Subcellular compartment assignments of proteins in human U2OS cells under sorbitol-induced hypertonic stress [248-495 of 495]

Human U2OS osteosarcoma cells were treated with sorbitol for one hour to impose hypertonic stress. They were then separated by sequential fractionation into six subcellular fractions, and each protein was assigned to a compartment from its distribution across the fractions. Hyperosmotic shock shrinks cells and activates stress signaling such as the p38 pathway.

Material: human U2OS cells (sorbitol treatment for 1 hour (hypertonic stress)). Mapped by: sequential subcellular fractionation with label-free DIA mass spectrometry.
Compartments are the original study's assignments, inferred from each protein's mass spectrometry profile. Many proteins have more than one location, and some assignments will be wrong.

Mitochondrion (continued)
Gene,Accession,Description
NDUFV2,P19404,"NADH dehydrogenase [ubiquinone] flavoprotein 2, mitochondrial"
NNT,Q13423,"NAD(P) transhydrogenase, mitochondrial"
OAT,P04181,"Ornithine aminotransferase, mitochondrial"
OGDH,Q02218,2-oxoglutarate dehydrogenase complex component E1
OXCT1,P55809,"Succinyl-CoA:3-ketoacid coenzyme A transferase 1, mitochondrial"
PCK2,Q16822,"Phosphoenolpyruvate carboxykinase [GTP], mitochondrial"
PDHX,O00330,"Pyruvate dehydrogenase protein X component, mitochondrial"
PITRM1,Q5JRX3,"Presequence protease, mitochondrial"
PMPCA,Q10713,Mitochondrial-processing peptidase subunit alpha
PMPCB,O75439,Mitochondrial-processing peptidase subunit beta
POLRMT,O00411,"DNA-directed RNA polymerase, mitochondrial"
PPIF,P30405,"Peptidyl-prolyl cis-trans isomerase F, mitochondrial"
PYCR1,P32322,"Pyrroline-5-carboxylate reductase 1, mitochondrial"
RARS2,Q5T160,"Probable arginine--tRNA ligase, mitochondrial"
SDHA,P31040,"Succinate dehydrogenase [ubiquinone] flavoprotein subunit, mitochondrial"
SLC25A1,P53007,"Tricarboxylate transport protein, mitochondrial"
SLC25A24,Q6NUK1,Mitochondrial adenyl nucleotide antiporter SLC25A24
SUCLG1,P53597,"Succinate--CoA ligase [ADP/GDP-forming] subunit alpha, mitochondrial"
TIMM10,P62072,Mitochondrial import inner membrane translocase subunit Tim10
TIMM13,Q9Y5L4,Mitochondrial import inner membrane translocase subunit Tim13
TIMM17B,O60830,Mitochondrial import inner membrane translocase subunit Tim17-B
TIMM44,O43615,Mitochondrial import inner membrane translocase subunit TIM44
TIMM50,Q3ZCQ8,Mitochondrial import inner membrane translocase subunit TIM50
TIMM8B,Q9Y5J9,Mitochondrial import inner membrane translocase subunit Tim8 B
TIMM9,Q9Y5J7,Mitochondrial import inner membrane translocase subunit Tim9
TOMM40,O96008,Mitochondrial import receptor subunit TOM40 homolog
TOMM70,O94826,Mitochondrial import receptor subunit TOM70
TSFM,P43897,"Elongation factor Ts, mitochondrial"
TUFM,P49411,"Elongation factor Tu, mitochondrial"
UQCRC1,P31930,"Cytochrome b-c1 complex subunit 1, mitochondrial"
UQCRC2,P22695,"Cytochrome b-c1 complex subunit 2, mitochondrial"
UQCRFS1,P47985,"Cytochrome b-c1 complex subunit Rieske, mitochondrial"

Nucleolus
Symbol,Protein id,Protein name
DDX21,Q9NR30,Nucleolar RNA helicase 2
DDX50,Q9BQ39,ATP-dependent RNA helicase DDX50
LYAR,Q9NX58,Cell growth-regulating nucleolar protein
NAT10,Q9H0A0,RNA cytidine acetyltransferase
NOC2L,Q9Y3T9,Nucleolar complex protein 2 homolog
NOL11,Q9H8H0,Nucleolar protein 11
NOP56,O00567,Nucleolar protein 56
NVL,O15381,Nuclear valosin-containing protein-like
POLR1B,Q9H9Y6,DNA-directed RNA polymerase I subunit RPA2
PSPC1,Q8WXF1,Paraspeckle component 1
RRP9,O43818,U3 small nucleolar RNA-interacting protein 2
SIN3A,Q96ST3,Paired amphipathic helix protein Sin3a
TOP1,P11387,DNA topoisomerase 1
UTP14A,Q9BVJ6,U3 small nucleolar RNA-associated protein 14 homolog A

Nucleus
Symbol,Protein id,Description
BRD3,Q15059,Bromodomain-containing protein 3
BTAF1,O14981,TATA-binding protein-associated factor 172
CDKN2AIP,Q9NXV6,CDKN2A-interacting protein
CHAF1A,Q13111,Chromatin assembly factor 1 subunit A
DDX24,Q9GZR7,ATP-dependent RNA helicase DDX24
DNTTIP2,Q5QJE6,Deoxynucleotidyltransferase terminal-interacting protein 2
FOXK1,P85037,Forkhead box protein K1
GATAD2A,Q86YP4,Transcriptional repressor p66-alpha
GATAD2B,Q8WXI9,Transcriptional repressor p66-beta
GTF2F1,P35269,General transcription factor IIF subunit 1
GTF2F2,P13984,General transcription factor IIF subunit 2
H1-0,P07305,Histone H1.0
H1-10,Q92522,Histone H1.10
H1-5,P16401,Histone H1.5
H4C1,P62805,Histone H4
HP1BP3,Q5SSJ5,Heterochromatin protein 1-binding protein 3
IMP3,Q9NV31,U3 small nucleolar ribonucleoprotein protein IMP3
KDM1A,O60341,Lysine-specific histone demethylase 1A
KDM3B,Q7LBC6,Lysine-specific demethylase 3B
KIF22,Q14807,Kinesin-like protein KIF22
KIF4A,O95239,Chromosome-associated kinesin KIF4A
LEMD3,Q9Y2U8,Inner nuclear membrane protein Man1
LMNA,P02545,Prelamin-A/C
LMNB1,P20700,Lamin-B1
LMNB2,Q03252,Lamin-B2
MTA2,O94776,Metastasis-associated protein MTA2
NBN,O60934,Nibrin
NCAPD3,P42695,Condensin-2 complex subunit D3
NOP10,Q9NPE3,H/ACA ribonucleoprotein complex subunit 3
NUP155,O75694,Nuclear pore complex protein Nup155
NUP93,Q8N1F7,Nuclear pore complex protein Nup93
ORC2,Q13416,Origin recognition complex subunit 2
PDS5A,Q29RF7,Sister chromatid cohesion protein PDS5 homolog A
PDS5B,Q9NTI5,Sister chromatid cohesion protein PDS5 homolog B
POLR2A,P24928,DNA-directed RNA polymerase II subunit RPB1
PSIP1,O75475,PC4 and SFRS1-interacting protein
RAD21,O60216,Double-strand-break repair protein rad21 homolog
RFC2,P35250,Replication factor C subunit 2
RFC3,P40938,Replication factor C subunit 3
RFC4,P35249,Replication factor C subunit 4
RFC5,P40937,Replication factor C subunit 5
SMARCA5,O60264,SWI/SNF-related matrix-associated actin-dependent regulator of chromatin subfamily A member 5
SMARCC1,Q92922,SWI/SNF complex subunit SMARCC1
SNU13,P55769,NHP2-like protein 1
SNW1,Q13573,SNW domain-containing protein 1
TCEA1,P23193,Transcription elongation factor A protein 1
THOC1,Q96FV9,THO complex subunit 1
THOC2,Q8NI27,THO complex subunit 2
THOC5,Q13769,THO complex subunit 5
TOP2A,P11388,DNA topoisomerase 2-alpha
XRCC1,P18887,DNA repair protein XRCC1
YY1,P25490,Transcriptional repressor protein YY1

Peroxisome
Gene,Accession,Protein name
ACAA1,P09110,"3-ketoacyl-CoA thiolase, peroxisomal"
ACOT8,O14734,Acyl-coenzyme A thioesterase 8
ACOX1,Q15067,Peroxisomal acyl-coenzyme A oxidase 1
ACOX3,O15254,Peroxisomal acyl-coenzyme A oxidase 3
AGPS,O00116,"Alkyldihydroxyacetonephosphate synthase, peroxisomal"
DECR2,Q9NUI1,"Peroxisomal 2,4-dienoyl-CoA reductase [(3E)-enoyl-CoA-producing]"
EHHADH,Q08426,Peroxisomal bifunctional enzyme
FAR1,Q8WVX9,Fatty acyl-CoA reductase 1
HSD17B4,P51659,Peroxisomal multifunctional enzyme type 2
LONP2,Q86WA8,"Lon protease homolog 2, peroxisomal"
PEX11B,O96011,Peroxisomal membrane protein 11B
PEX14,O75381,Peroxisomal membrane protein PEX14
PXMP2,Q9NR77,Peroxisomal membrane protein 2
PXMP4,Q9Y6I8,Peroxisomal membrane protein 4
SLC25A17,O43808,Peroxisomal membrane protein PMP34

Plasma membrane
Symbol,Accession,Name,Note
ADAM17,P78536,Disintegrin and metalloproteinase domain-containing protein 17,
ATP1A1,P05023,Sodium/potassium-transporting ATPase subunit alpha-1,
ATP1B1,P05026,Sodium/potassium-transporting ATPase subunit beta-1,
ATP2B1,P20020,Plasma membrane calcium-transporting ATPase 1,
BCAM,P50895,Basal cell adhesion molecule,
CD151,P48509,CD151 antigen,
CDH2,P19022,Cadherin-2,
CNP,P09543,"2',3'-cyclic-nucleotide 3'-phosphodiesterase",
CPD,O75976,Carboxypeptidase D,
CTNNB1,P35222,Catenin beta-1,
FLOT1,O75955,Flotillin-1,
FLOT2,Q14254,Flotillin-2,
GNAI3,P08754,Guanine nucleotide-binding protein G(i) subunit alpha-3,
ITGA2,P17301,Integrin alpha-2,
ITGA5,P08648,Integrin alpha-5,
ITGA6,P23229,Integrin alpha-6,
ITGB1,P05556,Integrin beta-1,
ITGB5,P18084,Integrin beta-5,
LNPEP,Q9UIQ6,Leucyl-cystinyl aminopeptidase,
MRC2,Q9UBG0,C-type mannose receptor 2,
MYADM,Q96S97,Myeloid-associated differentiation marker,
NECTIN2,Q92692,Nectin-2,
NEGR1,Q7Z3B1,Neuronal growth regulator 1,
NPTN,Q9Y639,Neuroplastin,
PKP4,Q99569,Plakophilin-4,
PLP2,Q04941,Proteolipid protein 2,
PLXNA1,Q9UIW2,Plexin-A1,
PLXNB2,O15031,Plexin-B2,
PTPRK,Q15262,Receptor-type tyrosine-protein phosphatase kappa,
RALB,P11234,Ras-related protein Ral-B,
RHOG,P84095,Rho-related GTP-binding protein RhoG,
SLC2A1,P11166,"Solute carrier family 2, facilitated glucose transporter member 1",
SLC7A1,P30825,High affinity cationic amino acid transporter 1,
SLC7A5,Q01650,Large neutral amino acids transporter small subunit 1,
SNAP23,O00161,Synaptosomal-associated protein 23,
STOM,P27105,Stomatin,
STX4,Q12846,Syntaxin-4,
SYNGR2,O43760,Synaptogyrin-2,annotated in UniProt as cytoplasmic vesicle membrane and cytoplasmic vesicle
UTRN,P46939,Utrophin,

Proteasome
Gene,Accession,Name
PSMA1,P25786,Proteasome subunit alpha type-1
PSMA2,P25787,Proteasome subunit alpha type-2
PSMA4,P25789,Proteasome subunit alpha type-4
PSMA5,P28066,Proteasome subunit alpha type-5
PSMA6,P60900,Proteasome subunit alpha type-6
PSMA7,O14818,Proteasome subunit alpha type-7
PSMB1,P20618,Proteasome subunit beta type-1
PSMB2,P49721,Proteasome subunit beta type-2
PSMB3,P49720,Proteasome subunit beta type-3
PSMB4,P28070,Proteasome subunit beta type-4
PSMB6,P28072,Proteasome subunit beta type-6
PSMB7,Q99436,Proteasome subunit beta type-7
PSMB8,P28062,Proteasome subunit beta type-8
PSMC1,P62191,26S proteasome regulatory subunit 4
PSMC2,P35998,26S proteasome regulatory subunit 7
PSMC4,P43686,26S proteasome regulatory subunit 6B
PSMD1,Q99460,26S proteasome non-ATPase regulatory subunit 1
PSMD10,O75832,26S proteasome non-ATPase regulatory subunit 10
PSMD11,O00231,26S proteasome non-ATPase regulatory subunit 11
PSMD12,O00232,26S proteasome non-ATPase regulatory subunit 12
PSMD13,Q9UNM6,26S proteasome non-ATPase regulatory subunit 13
PSMD14,O00487,26S proteasome non-ATPase regulatory subunit 14
PSMD2,Q13200,26S proteasome non-ATPase regulatory subunit 2
PSMD3,O43242,26S proteasome non-ATPase regulatory subunit 3
PSMD4,P55036,26S proteasome non-ATPase regulatory subunit 4
PSMD6,Q15008,26S proteasome non-ATPase regulatory subunit 6
PSMD7,P51665,26S proteasome non-ATPase regulatory subunit 7
PSMD8,P48556,26S proteasome non-ATPase regulatory subunit 8
PSME1,Q06323,Proteasome activator complex subunit 1
PSME2,Q9UL46,Proteasome activator complex subunit 2
PSME3,P61289,Proteasome activator complex subunit 3

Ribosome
Gene,Accession,Description
RPL10,P27635,Large ribosomal subunit protein uL16
RPL10A,P62906,Large ribosomal subunit protein uL1
RPL12,P30050,Large ribosomal subunit protein uL11
RPL13,P26373,Large ribosomal subunit protein eL13
RPL13A,P40429,Large ribosomal subunit protein uL13
RPL14,P50914,Large ribosomal subunit protein eL14
RPL15,P61313,Large ribosomal subunit protein eL15
RPL18,Q07020,Large ribosomal subunit protein eL18
RPL18A,Q02543,Large ribosomal subunit protein eL20
RPL19,P84098,Large ribosomal subunit protein eL19
RPL21,P46778,Large ribosomal subunit protein eL21
RPL23,P62829,Large ribosomal subunit protein uL14
RPL23A,P62750,Large ribosomal subunit protein uL23
RPL24,P83731,Large ribosomal subunit protein eL24
RPL27,P61353,Large ribosomal subunit protein eL27
RPL27A,P46776,Large ribosomal subunit protein uL15
RPL28,P46779,Large ribosomal subunit protein eL28
RPL29,P47914,Large ribosomal subunit protein eL29
RPL3,P39023,Large ribosomal subunit protein uL3
RPL30,P62888,Large ribosomal subunit protein eL30
RPL31,P62899,Large ribosomal subunit protein eL31
RPL32,P62910,Large ribosomal subunit protein eL32
RPL34,P49207,Large ribosomal subunit protein eL34
RPL35,P42766,Large ribosomal subunit protein uL29
RPL35A,P18077,Large ribosomal subunit protein eL33
RPL36,Q9Y3U8,Large ribosomal subunit protein eL36
RPL37A,P61513,Large ribosomal subunit protein eL43
RPL38,P63173,Large ribosomal subunit protein eL38
RPL4,P36578,Large ribosomal subunit protein uL4
RPL5,P46777,Large ribosomal subunit protein uL18
RPL6,Q02878,Large ribosomal subunit protein eL6
RPL7,P18124,Large ribosomal subunit protein uL30
RPL7A,P62424,Large ribosomal subunit protein eL8
RPL8,P62917,Large ribosomal subunit protein uL2
RPL9,P32969,Large ribosomal subunit protein uL6
RPLP0,P05388,Large ribosomal subunit protein uL10
RPLP1,P05386,Large ribosomal subunit protein P1
RPLP2,P05387,Large ribosomal subunit protein P2
RPS11,P62280,Small ribosomal subunit protein uS17
RPS12,P25398,Small ribosomal subunit protein eS12
RPS13,P62277,Small ribosomal subunit protein uS15
RPS14,P62263,Small ribosomal subunit protein uS11
RPS15,P62841,Small ribosomal subunit protein uS19
RPS15A,P62244,Small ribosomal subunit protein uS8
RPS16,P62249,Small ribosomal subunit protein uS9
RPS18,P62269,Small ribosomal subunit protein uS13
RPS19,P39019,Small ribosomal subunit protein eS19
RPS2,P15880,Small ribosomal subunit protein uS5
RPS20,P60866,Small ribosomal subunit protein uS10
RPS21,P63220,Small ribosomal subunit protein eS21
RPS23,P62266,Small ribosomal subunit protein uS12
RPS25,P62851,Small ribosomal subunit protein eS25
RPS26,P62854,Small ribosomal subunit protein eS26
RPS27,P42677,Small ribosomal subunit protein eS27
RPS28,P62857,Small ribosomal subunit protein eS28
RPS29,P62273,Small ribosomal subunit protein uS14
RPS3,P23396,Small ribosomal subunit protein uS3
RPS3A,P61247,Small ribosomal subunit protein eS1
RPS4X,P62701,"Small ribosomal subunit protein eS4, X isoform"
RPS5,P46782,Small ribosomal subunit protein uS7
RPS6,P62753,Small ribosomal subunit protein eS6
RPS7,P62081,Small ribosomal subunit protein eS7
RPS8,P62241,Small ribosomal subunit protein eS8
RPS9,P46781,Small ribosomal subunit protein uS4
RPSA,P08865,Small ribosomal subunit protein uS2